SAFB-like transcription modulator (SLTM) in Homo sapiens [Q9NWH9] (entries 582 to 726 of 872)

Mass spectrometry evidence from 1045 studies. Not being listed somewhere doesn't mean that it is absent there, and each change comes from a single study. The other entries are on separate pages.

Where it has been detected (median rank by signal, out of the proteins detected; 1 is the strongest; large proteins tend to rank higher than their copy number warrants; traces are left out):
blastocyst | rank 3100 of 5800 (1 study)
cancer-associated fibroblasts | rank 3300 of 6700 (2 studies, 2300 to 4300)
MelJuSo cells | rank 2900 of 5000 (2 studies, 1400 to 4400)
placenta barrier model | rank 3400 of 7000 (1 study)
brain microvascular endothelial cells | rank 3300 of 6500 (2 studies, 3300 to 3400)
liver | rank 2900 of 4900 (10 studies, middle half 2500 to 3300)
KURAMOCHI cells | rank 2900 of 5100 (1 study)
left ventricle | rank 3400 of 6700 (2 studies, 3300 to 3500)
pelvis bone marrow | rank 3100 of 5500 (1 study)
mature monocyte-derived dendritic cells (Homo sapiens with human herpesvirus 2) | rank 2600 of 3800 (1 study)
monocyte-derived mature dendritic cells | rank 2600 of 3900 (1 study)
ES-2 cells | rank 3000 of 4800 (1 study)
SCaBER cells | rank 3100 of 5400 (1 study)
pancreatic stroma | rank 3100 of 5300 (1 study)
lymphoma cell lines | rank 4100 of 9100 (1 study)
kidney cortex | rank 3000 of 4600 (2 studies, 1900 to 4000)
exocrine pancreas | rank 3300 of 5800 (2 studies, 2600 to 4100)
AC16 cells | rank 3600 of 6500 (2 studies, 3200 to 4100)
colon goblet cells | rank 3700 of 6800 (1 study)
pelvis | rank 3300 of 5400 (1 study)
intestinal epithelial cell monolayers | rank 3400 of 5500 (1 study)
right atrium | rank 3300 of 5200 (1 study)
subcutaneous adipose tissue | rank 3200 of 4800 (2 studies, 2500 to 3900)
pluripotent stem cells | rank 3500 of 5600 (1 study)
jejunal enteroids | rank 3800 of 6700 (1 study)
CaOV3 cells | rank 3400 of 5000 (1 study)
cholangiocytes | rank 4100 of 7500 (1 study)
OVSAHO cells | rank 3400 of 5000 (1 study)
hippocampal graft (Homo sapiens with Mus musculus) | rank 4200 of 7600 (1 study)
cerebral cortex | rank 3800 of 6200 (2 studies, 3600 to 4000)
jejunal enterocytes | rank 3800 of 6200 (1 study)
anterior lens capsule | rank 3600 of 5500 (1 study)
white matter | rank 4000 of 6900 (1 study)
hippocampus | rank 3600 of 5300 (1 study)
jejunal mucosa | rank 4000 of 6400 (1 study)
synovial fibroblasts | rank 3900 of 6000 (1 study)
HFFF-TERT fibroblasts (Homo sapiens with human cytomegalovirus) | rank 3900 of 5800 (1 study)
IMR-90 cells | rank 4400 of 7500 (1 study)
liver metastasis | rank 4400 of 7000 (1 study)
OECM-1 cells | rank 4300 of 6700 (1 study)
skin organoid epidermis | rank 4900 of 7100 (1 study)

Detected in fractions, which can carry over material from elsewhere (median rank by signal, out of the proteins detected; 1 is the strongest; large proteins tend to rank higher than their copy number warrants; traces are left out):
Huh7 cells, nucleus | rank 70 of 4200 (1 study)
HEK293F cells, nucleus | rank 200 of 5100 (1 study)
retina, RIPA buffer extract | rank 220 of 4600 (1 study)
HAP1 cells, nucleus | rank 170 of 2400 (1 study)
retina, lysis buffer extract | rank 280 of 4400 (1 study)
U2OS cells, chromatin | rank 260 of 3600 (2 studies, 220 to 300)
REH cells, nucleus | rank 200 of 1400 (1 study)
fibroblasts, nucleus (Homo sapiens with Murine respirovirus) | rank 470 of 6600 (1 study)
fibroblasts, nucleus | rank 490 of 6600 (1 study)
HEK293 cells, polysome fractions 11-20 | rank 310 of 2300 (1 study)
HCT116 cells, nucleoli | rank 220 of 970 (1 study)
HEK293 cells, nucleoplasm | rank 450 of 3400 (1 study)
AC16 cells, extracellular vesicles | rank 360 of 2000 (1 study)
foreskin fibroblasts, nucleus | rank 560 of 4500 (1 study)
SU-DHL-5 cells, chromatin | rank 530 of 3400 (1 study)
coronary artery endothelial cells, nucleus | rank 320 of 1200 (1 study)
HCT116 cells, nucleus | rank 470 of 2500 (2 studies, 470 to 480)
HEK293 cells, Sarkosyl-soluble fraction | rank 580 of 3300 (1 study)
KU812 cells, RNA-binding proteome | rank 380 of 1400 (1 study)
U2OS cells, nucleus | rank 490 of 2300 (2 studies, 460 to 520)
RPE1 cells, chromatin | rank 730 of 4600 (1 study)
H1299 cells, nuclear inclusions | rank 640 of 3300 (1 study)
MDA-MB-231 cells, nucleus | rank 770 of 4600 (1 study)
KBM-7 cells, chromatin | rank 670 of 3200 (1 study)
U2OS cells, microtubule-enriched residue | rank 710 of 2800 (1 study)
K562 cells, NP-40-soluble fraction | rank 1000 of 5400 (1 study)
engineered vascular tissue, ECM-enriched extract (guanidine) | rank 1300 of 7800 (1 study)
HEK293T cells, microsomes | rank 1200 of 6400 (1 study)
HEK293 cells, exported nanoparticle-condensate complexes | rank 750 of 2500 (1 study)
HBEC34-KT cells, culture medium | rank 1100 of 5000 (1 study)
kidney organoids, extracellular matrix | rank 1000 of 3500 (1 study)
HEK293T cells, REEP5-positive ER membrane vesicles | rank 1100 of 3700 (1 study)
LS1034 cells, culture medium | rank 1300 of 5700 (1 study)
rhabdomyosarcoma cells, membranes | rank 1300 of 4500 (1 study)

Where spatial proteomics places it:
nucleus | U2OS cells, NCI-H1568 cells, NCI-H1975 cells, NCI-H2009 cells, Flp-In 293 cells, HEK293 cells, SGBS adipocytes, THP-1 cells, iNeurons, CFBE41o- cells
nucleus, including nucleolus | HCC827 cells, MCF7 cells, NCI-H322 cells, U251 cells

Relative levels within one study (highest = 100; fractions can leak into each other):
induced pluripotent stem cells 100, embryoid bodies 91, foreskin fibroblasts 53
embryonic stem cells 100, embryoid bodies 82, foreskin fibroblasts 56
embryonic stem cells 100, embryoid bodies 80, foreskin fibroblasts 50
RS4;11 cells 100, U-937 cells 85, PL-21 cells 75, SET-2 cells 75, down to HL-60 cells 32
A375 cells 100, RPMI-7951 cells 74, G-361 cells 72, SK-MEL-1 cells 55, down to SH-4 cells 37
TT cells 100, SU.86.86 cells 88, KYSE-270 cells 81, COR-L24 cells 48
induced pluripotent stem cells 100, iPSC-derived endothelial cells 22, HUVEC 16
Jurkat cells 100, SK-N-AS cells 76, CAL-33 cells 73, HEK293T cells 42
U2OS cells 100, HCT116 cells 81, RPE1 cells 56, HEK293T cells 48
PANC-1 cells 100, HPAC cells 82, MIA PaCa-2 cells 65, Panc 10.05 cells 63, down to SW1990 cells 54
NIH:OVCAR-3 cells 100, A2780 cells 96, IGROV1 cells 80, KURAMOCHI cells 66, down to OVSAHO cells 49
fractions of neural stem cells: nucleus 100, cytosol 24, whole 18
K562 cells 100, MOLM-16 cells 70, NOMO-1 cells 50

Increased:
ITM2B knockdown vs control — migrasomes purified from human 786-O renal carcinoma cells — 1.8x (n=3)
MRPS27 knockout vs wild type — human HEK293 cells — 1.6x (n=4)
MRPS31 knockout vs wild type — human HEK293 cells — 2.3x (n=4)
hypoxia (1% O2, 1 week) vs normoxia (21% O2) — human HEK293 wild-type cells — 1.6x (n=3)
cPDS vs untreated — human HEK293T cells — 1.7x (n=5)
HCMV infection (72 h) vs mock, in wild-type cells — human HFF-1 foreskin fibroblasts — 1.7x (n=4)
HCMV infection (72 h) vs mock, in ZAP knockout cells — human HFF-1 foreskin fibroblasts — 2x (n=4)
50 µM mitragynine (24 h) vs DMSO vehicle — human HT-29 colorectal adenocarcinoma cells — 1.7x (n=5)
Ngn2-induced neurons (18 days) vs hiPSCs — human hiPSC-derived Ngn2-induced neurons vs human hiPSCs — 1.6x (n=2)
iPSC 201B7 vs parental dermal fibroblasts — human induced pluripotent stem cells 201B7 vs human dermal fibroblasts HDF1388 in culture — 2.1x (n=3)
TGF-β1 (72 h) vs untreated — culture medium of human kidney PDGFRβ+ mesenchymal cells — 1.4x (n=3)
hepatocellular carcinoma tumor vs adjacent non-tumor tissue — liver tissue from patients with hepatocellular carcinoma — 2.1x (n=124)
FB23-2 (8 µM, 24 h) vs DMSO — patient-derived SU-DIPGXIII diffuse midline glioma cells — 1.9x (n=3)
TNF plus cycloheximide (24 h) vs before treatment — culture supernatant of human THP-1 cells — 1.9x (n=4)
TA shRNA knockdown vs no knockdown, both with doxycycline for 9 days — human WaGa Merkel cell carcinoma cells — 1.5x (n=3)

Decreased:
22Rv1 prostate cancer cells vs benign RWPE-1 cells, both in MEM — human 22Rv1 prostate cancer cells vs human RWPE-1 benign prostate epithelial cells — 2x (n=3)
EBV infection (2 days) vs uninfected — primary B cells isolated from human peripheral blood and cultured — 1.3x (n=3)
EBV infection (4 days) vs uninfected — primary B cells isolated from human peripheral blood and cultured — 1.7x (n=3)
EBV infection (7 days) vs uninfected — primary B cells isolated from human peripheral blood and cultured — 1.7x (n=3)
EBV infection (14 days) vs uninfected — primary B cells isolated from human peripheral blood and cultured — 1.7x (n=3)
EBV infection (28 days) vs uninfected — primary B cells isolated from human peripheral blood and cultured — 1.6x (n=3)
day 120 vs day 0 of differentiation — human cerebral organoids derived from stem cells — 1.4x (n=4)
colorectal adenocarcinoma vs matched benign colonic mucosa — colorectal adenocarcinoma tissue of colorectal cancer patients vs colonic mucosa of colorectal cancer patients — 1.5x (n=15)
cortical organoids (IDMA medium) vs undifferentiated iPSCs — 10-week cortical organoids differentiated from human induced pluripotent stem cells vs human induced pluripotent stem cells (UCLiOO017-A-1 line) — 2x (n=3)
cortical organoids (BrainPhys medium) vs undifferentiated iPSCs — 10-week cortical organoids differentiated from human induced pluripotent stem cells vs human induced pluripotent stem cells (UCLiOO017-A-1 line) — 3.2x (n=3)
Httex1 72Q vs Httex1 16Q — urea-soluble insoluble fraction of human HEK293 cells transfected with huntingtin exon 1 constructs — 1.7x (n=3)
doxycycline induction of GFP-TDP-43 wild type vs uninduced — human HEK-293 cells with a doxycycline-inducible GFP-TDP-43 wild type transgene — 1.8x (n=4)
MG132 vs DMSO in cysteine-free medium — human HEK293T cells — 1.8x (n=4)
MLN4924 vs DMSO in cysteine-free medium — human HEK293T cells — 1.5x (n=4)
14 days on 3D PDMS scaffolds vs day 0 — CD34-positive hematopoietic stem cells from mobilized peripheral blood of healthy donors, expanded in vitro — 1.7x (n=4)
day 12 of hepatogenic differentiation vs day 0 undifferentiated — human induced pluripotent stem cells undergoing hepatogenic differentiation — 2.4x (n=4)
day 12 of HC3X differentiation vs day 0 undifferentiated — human induced pluripotent stem cells undergoing hepatogenic differentiation — 3.3x (n=4)
day 20 of HC3X differentiation vs day 0 undifferentiated — human induced pluripotent stem cells undergoing hepatogenic differentiation — 2.6x (n=4)
HNF4A DNA-binding domain deletion vs wild type, at day 9 — hepatic progenitor cells (day 9 of differentiation) derived from human embryonic stem cells — quantified only in Day 9 WT (n=4)
simvastatin (25 µM, 48 h) vs vehicle control — human HepG2 cells — 2.2x (n=3, technical repeats)
ionizing radiation-induced senescence vs proliferating cells — human hTERT RPE-1 retinal pigment epithelial cells — 1.7x (n=4)
day 2 vs day 0 of neuronal differentiation — H9 human embryonic stem cells differentiating into induced neurons by NGN2 induction — 1.4x (n=2)
day 4 vs day 0 of neuronal differentiation — H9 human embryonic stem cells differentiating into induced neurons by NGN2 induction — 1.4x (n=2)
day 6 vs day 0 of neuronal differentiation — H9 human embryonic stem cells differentiating into induced neurons by NGN2 induction — 1.5x (n=2)
day 8 vs day 0 of neuronal differentiation — H9 human embryonic stem cells differentiating into induced neurons by NGN2 induction — 3.4x (n=2); this study has 2 more such comparisons
day 7 of neuronal induction vs undifferentiated iPSCs — human iPSC-derived cells carrying doxycycline-inducible NGN2, cultured feeder-free — 2.2x (n=3)
day 14 of neuronal induction vs undifferentiated iPSCs — human iPSC-derived cells carrying doxycycline-inducible NGN2, cultured feeder-free — 2.4x (n=3)
day 60 vs day 5 of maturation, cTnC D65A mutant — human iPSC-derived cardiomyocytes — 2.5x (n=3)
iPSC-derived endothelial cells (day 21) vs undifferentiated iPSCs — human iPSC-derived endothelial cells vs human induced pluripotent stem cells — 4.2x (n=3)
day 17 of differentiation vs day 0 — human induced pluripotent stem cells differentiated into keratinocytes in culture — 1.7x (n=5)
day 10 of neuronal differentiation vs undifferentiated iPSCs — human KOLF2.1J iPSCs differentiated into neurons in culture — 1.8x (n=5)
day 14 of neuronal differentiation vs undifferentiated iPSCs — human KOLF2.1J iPSCs differentiated into neurons in culture — 1.9x (n=5)
day 21 of neuronal differentiation vs undifferentiated iPSCs — human KOLF2.1J iPSCs differentiated into neurons in culture — 1.8x (n=5)
day 28 of neuronal differentiation vs undifferentiated iPSCs — human KOLF2.1J iPSCs differentiated into neurons in culture — 2x (n=5)
MYLIP knockdown vs non-targeting control — lysosomes isolated by Lyso-IP from human K562 CRISPRi cells (total lysosomal extract) — 1.6x (n=3)
ATP6V1E1 knockdown vs non-targeting control — lysosomes isolated by Lyso-IP from human K562 CRISPRi cells (total lysosomal extract) — 2.4x (n=3)
imatinib-resistant ImR vs parental K562, both drug-free — human K562 chronic myeloid leukemia cells and their imatinib-resistant derivative ImR — 1.4x (n=4)
day 34 vs day 22 of differentiation — kidney organoids differentiated from human induced pluripotent stem cells — 1.7x (n=3)
RUNX1 depletion vs control — RNA-crosslinked protein interphase (OOPS) from human KU812 cells — 1.5x (n=3)
LNCaP prostate cancer cells vs benign RWPE-1 cells, both in MEM — human LNCaP prostate cancer cells vs human RWPE-1 benign prostate epithelial cells — 1.7x (n=3)